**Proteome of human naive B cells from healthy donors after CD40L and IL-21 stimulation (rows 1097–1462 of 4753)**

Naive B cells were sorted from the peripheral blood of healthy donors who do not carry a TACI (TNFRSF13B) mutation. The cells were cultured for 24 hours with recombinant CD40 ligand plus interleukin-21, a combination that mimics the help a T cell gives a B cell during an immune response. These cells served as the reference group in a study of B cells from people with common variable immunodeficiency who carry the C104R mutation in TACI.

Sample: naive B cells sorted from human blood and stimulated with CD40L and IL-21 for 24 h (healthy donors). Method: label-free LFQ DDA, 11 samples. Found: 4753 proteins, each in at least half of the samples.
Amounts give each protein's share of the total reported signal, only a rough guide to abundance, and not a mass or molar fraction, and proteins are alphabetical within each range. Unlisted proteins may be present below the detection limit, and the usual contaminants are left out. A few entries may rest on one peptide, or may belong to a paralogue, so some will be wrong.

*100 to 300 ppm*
AASDHPPT
ABI1
ACAT2
ACP1
ACTBL2
ACTL6A
AFG3L2
AGPAT5
AIMP1
ALOX5AP
AP1M1
APMAP
APOB
ARGLU1
ARHGEF18
ARHGEF7
ARPC5L
BLVRB
BPNT1
BRD4
BRK1
BTF3L4
BZW1
C18orf8
CASP1
CBX1
CCAR1
CGGBP1
CHMP4A
CISD1
CORO7
CUL3
CYB5A
DARS2
DDX42
DNAJC9
DSP
DYNC1LI1
ECT2
EIF3J
EIF4G2
EIF5
EMD
FAM120A
FARSA
FDPS
GBE1
GBP1
GCDH
GIT2
GNAI3
GOT1
GTPBP4
HIST2H2AA3
HLA-G
HMGN1
HNRNPH2
HSP90AB4P
HSPB1
IDH1
IDH3G
IGFBP2
IGHD
ILKAP
IPO7
ITPR1
LARP1
LMAN2
LRCH4
LSM6
LSM8
LYZ
MACF1
MCCC2
METAP1
METAP2
MINA
MOB1A
MOGS
MRE11A
MYBBP1A
NAA50
NARS
NDUFA9
NDUFAB1
NDUFV1
NLRP10
NMT1
NUDT21
NUDT5
NUP153
NUP50
OXCT1
OXSR1
PCNA
PDAP1
PEA15
PES1
PGM1
PLEKHA2
PLEKHF2
PLXNA1
POLDIP3
PPIH
PPM1G
PPP1CB
PPP1R18
PPP1R9B
PPP2R2A
PRKACB
PRPF4
PSMB9
PSMD4
PSMD7
RAB8A
RAB8B
RAD21
RAE1
RASAL3
RASGRP2
RPS27L
S100A11
SACM1L
SCAMP3
SF3A2
SH3GLB1
SKIV2L2
SLTM
SLU7
SNAP23
SNRPA1
SNW1
SON
SRSF9
SUMO1
SUPT6H
TCEB1
THUMPD1
TKFC
TMEM43
TMOD3
TMX1
TNPO1
TRIM25
TRMT10C
U2SURP
UBE2O
UFL1
UQCRB
UQCRH
VPS29
WDR43
WIPF1
ZNF22
ZYX

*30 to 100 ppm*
ACAP1
ADPGK
ADPRHL2
ADRBK1
ADSL
AGFG1
AGL
AKAP13
AKR7A2
ALDH18A1
ALDH6A1
AP2A1
AP3B1
APBB1IP
APEH
APOBEC3G
ARF6
ARFGAP2
ASNA1
ATAD3A
ATL3
ATM
ATP5D
AVEN
BIN2
BRCC3
C1orf123
C9orf142
CA2
CAMK1D
CBFB
CCDC50
CD2AP
CD40
CD47
CDK11B/CDK11A
CDK5RAP3
CHERP
CIRBP
CLTB
CNPY2
CNPY3
COL6A1
COPS2
COPS5
COX7A2
CPSF1
CPSF7
CSNK2B
CTSS
CUL4B
CUTA
CYB5B
CYBA
DDAH2
DDX24
DDX27
DIABLO
DIS3
DNAJB1
DNM1L
DNPH1
DPY30
DPYSL2
DRG1
ECI1
EIF3K
FAM98B
FAU
FDFT1
FGG
FTH1
FUBP3
G3BP2
GCA
GFM1
GLRX
GMPS
GNL1
GNL3
GOLGA3
GPS1
GSTK1
HBD
HLA-DMB
ICAM1
ICAM3
IKZF1
ISG20
KIF5B
LAMTOR1
LETM1
LHPP
LRRC59
LSM4
LY75
LYPLA2
M6PR
MANF
MAP2K3
MCM3
MCM5
MCTS1
MESDC2
MICAL1
MLEC
MRTO4
MX2
NAA10
NCK1
NDUFA4
NDUFA5
NDUFA8
NDUFS2
NIPSNAP1
NT5C
NUCKS1
NUP155
NUP62
OAS2
OCIAD1
OSGEP
PAAF1
PACS1
PAFAH1B2
PARP14
PDCD5
PDXK
PEPD
PFDN6
PHF5A
PHGDH
PIK3AP1
PIK3C3
PIP4K2A
PLRG1
PPP2R4
PPP6R1
PREP
PRKAR2A
PRKCD
PRMT5
PSAT1
PSMD10
PSMD5
PSMD8
PSME3
PTBP3
PTPN11
PUS1
PYCARD
PYCRL
RAD23A
RALA
RANBP3
RBM22
RDH14
ROCK1
RPIA
SCFD1
SCP2
SEC23IP
SEC24C
SEH1L
SF3B5
SH3BP1
SH3KBP1
SIN3A
SIPA1
SLC25A1
SLC25A12
SMARCD2
SMARCE1
SNX9
SORD
SRRM1
SRSF11
SRSF5
STAG2
STAMBP
STAT3
STIM1
STK26
STRN
TAP1
TBCB
THYN1
TIAL1
TMEM109
TRAP1
TRMT112
TSTA3
TXNDC17
UBQLN1
UFM1
UMPS
USP39
USP47
USP9X
VAMP8
VAT1
VAV1
VPS26A
WASF2
WDR12
WDR18
WDR5
WDR82
YY1
ZC3H14
ZC3H4